Chaperone ATPase (HSP104), Candida albicans

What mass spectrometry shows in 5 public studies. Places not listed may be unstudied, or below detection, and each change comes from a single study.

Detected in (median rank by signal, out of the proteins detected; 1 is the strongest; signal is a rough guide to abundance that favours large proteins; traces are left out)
cultured cells	rank 290 of 3800 (2 studies, 180 to 400)
bone marrow-derived macrophages (Mus musculus with Candida albicans)	rank 760 of 9300 (1 study)

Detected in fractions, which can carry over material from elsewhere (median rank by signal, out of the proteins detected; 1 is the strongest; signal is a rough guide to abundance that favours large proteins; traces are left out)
biofilm, extracellular vesicles	rank 35 of 400 (1 study)
cultured cells, mitochondria	rank 230 of 2000 (1 study)

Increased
gid5 deletion vs wild type [Candida albicans cells]: 1.6× (n=3)